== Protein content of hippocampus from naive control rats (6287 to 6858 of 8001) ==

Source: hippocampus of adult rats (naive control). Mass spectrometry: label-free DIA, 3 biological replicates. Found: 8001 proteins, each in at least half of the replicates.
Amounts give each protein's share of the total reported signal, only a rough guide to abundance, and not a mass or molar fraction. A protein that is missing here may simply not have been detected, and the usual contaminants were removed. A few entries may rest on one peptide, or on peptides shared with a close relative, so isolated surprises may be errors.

• Fchsd2 — 9.1 ppm
• Mkln1 — 9.1 ppm
• Cd1d — 9.1 ppm
• Cnep1r1 — 9 ppm
• Sec61g — 9 ppm
• Ctnna3 — 9 ppm
• Gemin4 — 9 ppm
• Gprin2 — 9 ppm
• Tmem63c — 9 ppm
• Nudt18 — 9 ppm
• Spata33 — 9 ppm
• Grin3a — 9 ppm
• Kat7 — 9 ppm
• Sbno1 — 9 ppm
• Rab3ip — 9 ppm
• Ccdc146 — 9 ppm
• Poglut3 — 9 ppm
• Dennd4c — 9 ppm
• Pnma3 — 9 ppm
• Nf2 — 9 ppm
• Pdzd4 — 9 ppm
• Nek1 — 9 ppm
• Pld2 — 9 ppm
• Mboat2 — 9 ppm
• Gls2 — 9 ppm
• Zcchc8 — 9 ppm
• Dynlt1 — 9 ppm
• Pnkp — 9 ppm
• Dut — 9 ppm
• Tmtc3 — 8.9 ppm
• Pdyn — 8.9 ppm
• Gtf3c1 — 8.9 ppm
• Kcnj11 — 8.9 ppm
• Nat1 — 8.9 ppm
• Slc25a36 — 8.9 ppm
• Papola — 8.9 ppm
• Ddx41 — 8.9 ppm
• R3hdm1 — 8.9 ppm
• Trim33 — 8.9 ppm
• Stk38 — 8.9 ppm
• Tcf20 — 8.9 ppm
• Eif2ak4 — 8.9 ppm
• Parp12 — 8.9 ppm
• Mepce — 8.9 ppm
• Pgk2 — 8.9 ppm
• Serpina3k — 8.9 ppm
• N4bp1 — 8.8 ppm
• Shb — 8.8 ppm
• Safb2 — 8.8 ppm
• Lurap1 — 8.8 ppm
• Ca5b — 8.8 ppm
• Fem1a — 8.8 ppm
• Thoc7 — 8.8 ppm
• Znrf2 — 8.8 ppm
• Usp22 — 8.8 ppm
• Hlcs — 8.8 ppm
• Rftn1 — 8.8 ppm
• Prkcq — 8.8 ppm
• Syt6 — 8.8 ppm
• Sh3bp1 — 8.8 ppm
• Xk — 8.8 ppm
• Micall1 — 8.8 ppm
• Cibar1 — 8.7 ppm
• Paqr8 — 8.7 ppm
• Exosc6 — 8.7 ppm
• Ireb2 — 8.7 ppm
• Dph5 — 8.7 ppm
• Pex26 — 8.7 ppm
• Stac2 — 8.7 ppm
• Xkr5 — 8.7 ppm
• Raver1 — 8.7 ppm
• Prickle1 — 8.7 ppm
• Carmil3 — 8.7 ppm
• Fbxo30 — 8.7 ppm
• Pom121 — 8.7 ppm
• Lrp8 — 8.7 ppm
• Glmn — 8.7 ppm
• Mrpl35 — 8.7 ppm
• Wac — 8.7 ppm
• Kcnj16 — 8.7 ppm
• Arhgap20 — 8.7 ppm
• Ttll7 — 8.7 ppm
• Nrip2 — 8.7 ppm
• Prmt2 — 8.7 ppm
• Itga2b — 8.7 ppm
• Szt2 — 8.7 ppm
• Heph — 8.7 ppm
• Ebag9 — 8.6 ppm
• Zc3hc1 — 8.6 ppm
• Usp12 — 8.6 ppm
• Fam151b — 8.6 ppm
• Dnah5 — 8.6 ppm
• Spry4 — 8.6 ppm
• Mrpl51 — 8.6 ppm
• Mfap3l — 8.6 ppm
• Sdf2l1 — 8.6 ppm
• Adss1 — 8.6 ppm
• Med24 — 8.6 ppm
• Lpin1 — 8.6 ppm
• Polrmt — 8.6 ppm
• Asb1 — 8.6 ppm
• Oaf — 8.6 ppm
• Cog3 — 8.6 ppm
• Fibcd1 — 8.6 ppm
• Mindy3 — 8.6 ppm
• Eif4ebp1 — 8.6 ppm
• Cyb561d2 — 8.6 ppm
• Rtn2 — 8.6 ppm
• Eif4ebp2 — 8.6 ppm
• Sanbr — 8.6 ppm
• Kcnh1 — 8.5 ppm
• Bag1 — 8.5 ppm
• Ralgapa2 — 8.5 ppm
• Slc38a7 — 8.5 ppm
• Engase — 8.5 ppm
• Tulp4 — 8.5 ppm
• Bpifa3 — 8.5 ppm
• Gpx8 — 8.5 ppm
• Q9JLX9 (Beta actin) — 8.5 ppm
• B3galt6 — 8.5 ppm
• Coa4 — 8.5 ppm
• Grid2 — 8.5 ppm
• Ulk2 — 8.5 ppm
• Rassf5 — 8.5 ppm
• Scaper — 8.5 ppm
• Large1 — 8.5 ppm
• Rabl2 — 8.5 ppm
• Amn1 — 8.5 ppm
• Ldb2 — 8.5 ppm
• Dnmt1 — 8.5 ppm
• Ssh3 — 8.4 ppm
• Akr1c9 — 8.4 ppm
• Rnf17 — 8.4 ppm
• Oxnad1 — 8.4 ppm
• Qrich1 — 8.4 ppm
• Parg — 8.4 ppm
• Nrbf2 — 8.4 ppm
• Pole3 — 8.4 ppm
• Szrd1 — 8.4 ppm
• Ap4m1 — 8.4 ppm
• Ppp1r10 — 8.4 ppm
• Prpf40b — 8.4 ppm
• Serpina3n — 8.4 ppm
• Dnaaf9 — 8.4 ppm
• Gstm2 — 8.4 ppm
• Pid1 — 8.4 ppm
• Dock5 — 8.4 ppm
• Pcid2 — 8.4 ppm
• Camkmt — 8.4 ppm
• C1qc — 8.4 ppm
• Tssc4 — 8.4 ppm
• Mrpl30 — 8.4 ppm
• Tprkb — 8.4 ppm
• Crnkl1 — 8.3 ppm
• Cd200r1 — 8.3 ppm
• Rbm4 — 8.3 ppm
• Q04101 (Protein phosphatase-1b) — 8.3 ppm
• Cox4i2 — 8.3 ppm
• Ptgis — 8.3 ppm
• Prss30 — 8.3 ppm
• Phactr4 — 8.3 ppm
• Dock11 — 8.3 ppm
• Smyd2 — 8.3 ppm
• Ric8b — 8.3 ppm
• Cdh20 — 8.3 ppm
• Sdhaf1 — 8.3 ppm
• Spred3 — 8.3 ppm
• Il1rapl2 — 8.3 ppm
• Mtss1 — 8.3 ppm
• Polr2f — 8.3 ppm
• Atn1 — 8.2 ppm
• Spats2l — 8.2 ppm
• Tmcc3 — 8.2 ppm
• Rbm24 — 8.2 ppm
• Dhrsx — 8.2 ppm
• Adcy6 — 8.2 ppm
• Q6AY72 (UPF0449 protein C19orf25 homolog) — 8.2 ppm
• Smg8 — 8.2 ppm
• Dipk2a — 8.2 ppm
• Maco1 — 8.2 ppm
• Vangl2 — 8.2 ppm
• Rilpl2 — 8.2 ppm
• Tram1l1 — 8.2 ppm
• Grin2d — 8.2 ppm
• Vamp8 — 8.2 ppm
• Nfat5 — 8.2 ppm
• Erf — 8.2 ppm
• Mtrf1l — 8.2 ppm
• Fzd3 — 8.2 ppm
• Mea1 — 8.2 ppm
• Ubap1 — 8.2 ppm
• Ralgps1 — 8.2 ppm
• Rbm45 — 8.2 ppm
• Nqo2 — 8.2 ppm
• Orai1 — 8.2 ppm
• Tnip1 — 8.2 ppm
• Gatb — 8.2 ppm
• Tmem214 — 8.2 ppm
• Atxn1 — 8.2 ppm
• Spats2 — 8.2 ppm
• Olfml1 — 8.1 ppm
• Slc7a3 — 8.1 ppm
• RGD1564376_predicted — 8.1 ppm
• Csnk1g2 — 8.1 ppm
• Thoc2 — 8.1 ppm
• Paqr4 — 8.1 ppm
• Anapc13 — 8.1 ppm
• Satb1 — 8.1 ppm
• Myorg — 8.1 ppm
• rCG_33066 — 8.1 ppm
• Ndfip1 — 8.1 ppm
• Sergef — 8.1 ppm
• Fam107b — 8.1 ppm
• Cdc40 — 8.1 ppm
• Nol9 — 8.1 ppm
• Fem1b — 8.1 ppm
• Fam13c — 8.1 ppm
• Ccdc85c — 8.1 ppm
• Epha10 — 8.1 ppm
• Sh3rf1 — 8.1 ppm
• Thoc1 — 8.1 ppm
• Macir — 8.1 ppm
• Bet1 — 8.1 ppm
• Tmem145 — 8.1 ppm
• Bccip — 8.1 ppm
• Mast4 — 8.1 ppm
• Dennd6b — 8.1 ppm
• Rbm42 — 8 ppm
• Bspry — 8 ppm
• Chac2 — 8 ppm
• Sult1e1 — 8 ppm
• Ift172 — 8 ppm
• Cul7 — 8 ppm
• Riox1 — 8 ppm
• Yap1 — 8 ppm
• Prcc — 8 ppm
• Sod3 — 8 ppm
• Gxylt1 — 8 ppm
• Ganc — 8 ppm
• Rabl3 — 8 ppm
• Xpo4 — 8 ppm
• Kif26b — 8 ppm
• Rnf39 — 8 ppm
• Trpm3 — 8 ppm
• Pbrm1 — 8 ppm
• Col4a6 — 8 ppm
• Paip2 — 7.9 ppm
• Nlrc3 — 7.9 ppm
• Phospho2 — 7.9 ppm
• Bbs5 — 7.9 ppm
• Muc6 — 7.9 ppm
• Tspan5 — 7.9 ppm
• Trip11 — 7.9 ppm
• Mrps21 — 7.9 ppm
• Sike1 — 7.9 ppm
• Smad1 — 7.9 ppm
• Kxd1 — 7.9 ppm
• Tbc1d20 — 7.9 ppm
• Gng14 — 7.9 ppm
• Slc30a7 — 7.9 ppm
• Slc25a16 — 7.9 ppm
• Mzt1 — 7.9 ppm
• Srsf9 — 7.9 ppm
• F13a1 — 7.9 ppm
• Nfxl1 — 7.9 ppm
• Iqcf3 — 7.9 ppm
• Plekhb2 — 7.9 ppm
• Gcat — 7.9 ppm
• Sin3a — 7.9 ppm
• Kcnd1 — 7.8 ppm
• Dennd6a — 7.8 ppm
• Cdh9 — 7.8 ppm
• Fbxw9 — 7.8 ppm
• Xkr7 — 7.8 ppm
• Cckbr — 7.8 ppm
• Apbb2 — 7.8 ppm
• Cnih4 — 7.8 ppm
• Dusp12 — 7.8 ppm
• Gcc1 — 7.8 ppm
• Immp1l — 7.7 ppm
• Cgnl1 — 7.7 ppm
• Acbd4 — 7.7 ppm
• Rig1 — 7.7 ppm
• Pwp1 — 7.7 ppm
• Gtpbp6_predicted — 7.7 ppm
• Golph3 — 7.7 ppm
• Gkap1 — 7.7 ppm
• Sowahc — 7.7 ppm
• Arrdc1 — 7.7 ppm
• Peli1 — 7.7 ppm
• Abcg1 — 7.7 ppm
• C5h8orf34 — 7.7 ppm
• Hexim1 — 7.7 ppm
• Ldhd — 7.7 ppm
• Bop1 — 7.7 ppm
• Rab37 — 7.6 ppm
• Lgals8 — 7.6 ppm
• Mthfs — 7.6 ppm
• Rars2 — 7.6 ppm
• Trabd — 7.6 ppm
• Adra2a — 7.6 ppm
• Vstm2a — 7.6 ppm
• Abca7 — 7.6 ppm
• Nsd1 — 7.6 ppm
• Cpsf3 — 7.6 ppm
• Nol6 — 7.6 ppm
• Dmap1 — 7.6 ppm
• Thoc6 — 7.6 ppm
• Cep97 — 7.6 ppm
• Dcaf5 — 7.6 ppm
• Afg3l1 — 7.6 ppm
• Pld1 — 7.6 ppm
• Ntan1 — 7.6 ppm
• Acss3 — 7.6 ppm
• Ints9 — 7.6 ppm
• Apoc1 — 7.6 ppm
• Mid1ip1 — 7.5 ppm
• Aldh16a1 — 7.5 ppm
• Tmem161b — 7.5 ppm
• Vezt — 7.5 ppm
• Slc6a4 — 7.5 ppm
• Stard8 — 7.5 ppm
• Polr2e — 7.5 ppm
• Tapbpl — 7.5 ppm
• Igbp1b — 7.5 ppm
• rCG_46573 — 7.5 ppm
• Rfx3 — 7.5 ppm
• Neurl4 — 7.5 ppm
• Sema6b — 7.5 ppm
• Idnk — 7.5 ppm
• Cdc27 — 7.5 ppm
• Stox2 — 7.5 ppm
• Asah2 — 7.5 ppm
• Notch2 — 7.5 ppm
• Whrn — 7.5 ppm
• Grwd1 — 7.5 ppm
• Rapgef3 — 7.5 ppm
• Tmub2 — 7.4 ppm
• Rbl1 — 7.4 ppm
• Btbd9 — 7.4 ppm
• Bdh2 — 7.4 ppm
• Fig4 — 7.4 ppm
• Ints1 — 7.4 ppm
• Slc25a15 — 7.4 ppm
• Hk2 — 7.4 ppm
• Atxn3 — 7.4 ppm
• ENSRNOG00000065211 — 7.4 ppm
• Acad11 — 7.4 ppm
• Pds5a — 7.4 ppm
• Cdk7 — 7.4 ppm
• Ece1 — 7.4 ppm
• Tsc22d3 — 7.4 ppm
• Atrnl1 — 7.4 ppm
• Dpp4 — 7.4 ppm
• Thumpd3 — 7.4 ppm
• Tmem9 — 7.4 ppm
• rCG_35618 — 7.4 ppm
• Cnnm4 — 7.4 ppm
• Tnks — 7.4 ppm
• Asphd1 — 7.4 ppm
• Grk5 — 7.4 ppm
• Armcx2 — 7.4 ppm
• Shpk — 7.4 ppm
• Cox18 — 7.4 ppm
• Cdk4 — 7.3 ppm
• Lrrc58 — 7.3 ppm
• Rab5if — 7.3 ppm
• Mmrn2 — 7.3 ppm
• Ptpn6 — 7.3 ppm
• Cblb — 7.3 ppm
• Aifm2 — 7.3 ppm
• Chrna4 — 7.3 ppm
• Mtfmt — 7.3 ppm
• Zfp532 — 7.3 ppm
• Hoga1 — 7.3 ppm
• Mustn1 — 7.3 ppm
• Amdhd2 — 7.3 ppm
• Fgd3 — 7.3 ppm
• Man1b1 — 7.3 ppm
• Aven — 7.3 ppm
• Fsaf1 — 7.3 ppm
• Cd55 — 7.3 ppm
• Kank4 — 7.3 ppm
• Htr1a — 7.3 ppm
• Tmem229a — 7.2 ppm
• Decr2 — 7.2 ppm
• Gtpbp3 — 7.2 ppm
• Zc3h11a — 7.2 ppm
• Mre11 — 7.2 ppm
• RGD1309362 — 7.2 ppm
• Xrcc1 — 7.2 ppm
• Rbbp5 — 7.2 ppm
• Dpf3 — 7.2 ppm
• Bbs1 — 7.2 ppm
• Naprt — 7.2 ppm
• Tmem126b — 7.2 ppm
• Cart — 7.2 ppm
• Gtf2a2 — 7.2 ppm
• Gtf3c5 — 7.2 ppm
• Znf22 — 7.2 ppm
• Gorab — 7.2 ppm
• Fmn1 — 7.2 ppm
• Zfyve21 — 7.2 ppm
• Dcun1d4 — 7.2 ppm
• Zhx3 — 7.2 ppm
• Ercc4 — 7.2 ppm
• Vps26c — 7.2 ppm
• Pes1 — 7.2 ppm
• Gypc — 7.2 ppm
• Ncoa1 — 7.1 ppm
• Eml6 — 7.1 ppm
• Stag1 — 7.1 ppm
• Snrnp27 — 7.1 ppm
• Pcdh3 — 7.1 ppm
• Plekha7 — 7.1 ppm
• Mocs1 — 7.1 ppm
• Isoc2a — 7.1 ppm
• Traf6 — 7.1 ppm
• Rab32 — 7.1 ppm
• Selenos — 7.1 ppm
• Mettl22 — 7.1 ppm
• Tmem25 — 7.1 ppm
• Man1c1 — 7.1 ppm
• Slc41a3 — 7.1 ppm
• Stat6 — 7.1 ppm
• Ncor2 — 7.1 ppm
• Tatdn3 — 7.1 ppm
• Rnasek — 7.1 ppm
• Slc7a4 — 7.1 ppm
• Ace — 7 ppm
• Pdlim3 — 7 ppm
• Usp20 — 7 ppm
• Nectin2 — 7 ppm
• Fam114a1 — 7 ppm
• Fbn1 — 7 ppm
• Cacng4 — 7 ppm
• Sppl2b — 7 ppm
• Mettl2 — 7 ppm
• Nkiras2 — 7 ppm
• Rrp7a — 7 ppm
• Dalrd3 — 7 ppm
• Cep131 — 7 ppm
• Rad9b — 7 ppm
• Slc29a3 — 7 ppm
• Fgf13 — 7 ppm
• Dennd4a — 7 ppm
• Cachd1 — 7 ppm
• Inpp5d — 7 ppm
• Hgsnat — 7 ppm
• Snx29 — 7 ppm
• Stk16 — 7 ppm
• Wdr6 — 7 ppm
• Dym — 6.9 ppm
• Sdhaf2 — 6.9 ppm
• Nos3 — 6.9 ppm
• Tlk1 — 6.9 ppm
• Ift70b — 6.9 ppm
• Krtcap2 — 6.9 ppm
• Samd9l — 6.9 ppm
• Stk11ip — 6.9 ppm
• Nr3c1 — 6.9 ppm
• Chd8 — 6.9 ppm
• Dnajb6 — 6.9 ppm
• Sos2 — 6.9 ppm
• Tcaim — 6.9 ppm
• Tmem114 — 6.9 ppm
• Kctd6 — 6.9 ppm
• Ctdp1 — 6.9 ppm
• Bmpr1a — 6.9 ppm
• Rnf220 — 6.9 ppm
• Selenoi — 6.9 ppm
• Sympk — 6.9 ppm
• Rnaset2 — 6.8 ppm
• Mtrfr — 6.8 ppm
• Sec23b — 6.8 ppm
• Dnajc18 — 6.8 ppm
• Fndc10 — 6.8 ppm
• Hsd17b7 — 6.8 ppm
• Tpt1l2 — 6.8 ppm
• Stag2 — 6.8 ppm
• Znrf1 — 6.8 ppm
• Ift27 — 6.8 ppm
• Hrh1 — 6.8 ppm
• Nmnat3 — 6.8 ppm
• Muc5b — 6.8 ppm
• Smchd1 — 6.8 ppm
• Jpt2 — 6.8 ppm
• Tjp2 — 6.8 ppm
• Rcbtb1 — 6.8 ppm
• Mrgpre — 6.8 ppm
• Nkain4 — 6.8 ppm
• Ctu1 — 6.8 ppm
• Yy1 — 6.8 ppm
• Cox16 — 6.8 ppm
• Ninj2 — 6.8 ppm
• Ptcd2 — 6.8 ppm
• Ncbp3 — 6.8 ppm
• Noa1 — 6.7 ppm
• Frmpd3 — 6.7 ppm
• Tm9sf1 — 6.7 ppm
• Marf1 — 6.7 ppm
• Mical2 — 6.7 ppm
• Nipbl — 6.7 ppm
• Glt1d1 — 6.7 ppm
• Tmem97 — 6.7 ppm
• C1qb — 6.7 ppm
• Chd9nb — 6.7 ppm
• Nxph1 — 6.7 ppm
• Ankhd1 — 6.7 ppm
• Alkbh3 — 6.7 ppm
• Hectd2 — 6.7 ppm
• Ccnk — 6.7 ppm
• Pde4dip — 6.7 ppm
• Nr2c2ap — 6.7 ppm
• Mettl3 — 6.7 ppm
• Nalcn — 6.7 ppm
• Pak4 — 6.7 ppm
• Glyctk — 6.7 ppm
• Clic5 — 6.7 ppm
• Zc3h13 — 6.7 ppm
• Emilin1 — 6.7 ppm
• Chrnb2 — 6.7 ppm
• Unc5b — 6.7 ppm
• Chrm2 — 6.7 ppm
• Golph3l — 6.7 ppm
• Ppip5k2 — 6.7 ppm
• Elovl5 — 6.7 ppm
• Wwc2 — 6.7 ppm
• Nbl1 — 6.7 ppm
• Crtc2 — 6.6 ppm
• Kif1c — 6.6 ppm
• Rnf34 — 6.6 ppm
• Adam9 — 6.6 ppm
• Zc3h4 — 6.6 ppm
• Rrm1 — 6.6 ppm
• Tgs1 — 6.6 ppm
• Smg7 — 6.6 ppm
• Slc7a6 — 6.6 ppm
• Pvr — 6.6 ppm
• Parp3 — 6.6 ppm
• Gjb1 — 6.6 ppm
• Tp53bp2 — 6.6 ppm
• Mcl1 — 6.6 ppm
• Ccdc167 — 6.6 ppm
• Pla2g4e — 6.6 ppm
• Pus1 — 6.6 ppm
• Fam124a — 6.6 ppm
• Arhgap31 — 6.6 ppm
• Ift81 — 6.6 ppm
• Flcn — 6.6 ppm
• Pde1c — 6.6 ppm
• Amn — 6.6 ppm
• Pcdhb7 — 6.6 ppm
• Camk2n2 — 6.6 ppm
• Galk1l1 — 6.6 ppm
• Nxph3 — 6.6 ppm
• Vstm2b — 6.6 ppm
• Ydjc — 6.6 ppm
• Trafd1 — 6.6 ppm
• Lrch2 — 6.5 ppm
• Slc7a6os — 6.5 ppm
• C10h5orf15 — 6.5 ppm
• Scap — 6.5 ppm
• Elp6 — 6.5 ppm
• Exosc1 — 6.5 ppm
• Rusc1 — 6.5 ppm
• Tulp3 — 6.5 ppm
• Higd1a — 6.5 ppm
• Mthfd2l — 6.5 ppm
• Unc119 — 6.5 ppm
• Senp8 — 6.5 ppm
• Glra2 — 6.5 ppm